**Putative transmembrane protein (PA14_61170), Pseudomonas aeruginosa**

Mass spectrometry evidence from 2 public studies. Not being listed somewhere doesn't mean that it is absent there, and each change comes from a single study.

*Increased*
• Pseudomonas aeruginosa UCBPP-PA14 cells in MOPS minimal medium; nutrient-replete growth vs 48 h nitrogen starvation: 3.3x (n=4)
• Pseudomonas aeruginosa PA14 liquid cultures; 3 h vs 1 h of growth: 1.7x (n=4)

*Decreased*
• Pseudomonas aeruginosa PA14 liquid cultures; 6 h vs 1 h of growth: 1.8x (n=4)
• Pseudomonas aeruginosa PA14 liquid cultures; 10 h vs 1 h of growth: 2.3x (n=4)